## Cyanoalanine

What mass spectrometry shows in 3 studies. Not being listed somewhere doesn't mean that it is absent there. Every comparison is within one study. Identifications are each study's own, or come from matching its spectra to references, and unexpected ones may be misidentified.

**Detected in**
leaf (Nicotiana tabacum with Cucumber mosaic virus) | 1 study
fruit (Phoenix dactylifera) | 1 study
esophageal epithelium (Rattus norvegicus) | 1 study

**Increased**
M-CMV infection (partial green recovery stage) vs uninfected control — leaves of Nicotiana tabacum (White Burley) plants — 15-fold (n=4)
M-CMV infection (vein clearing stage) vs uninfected control — leaves of Nicotiana tabacum (White Burley) plants — 3.7-fold (n=4)
M-CMV infection (white chlorosis stage) vs uninfected control — leaves of Nicotiana tabacum (White Burley) plants — 14-fold (n=4)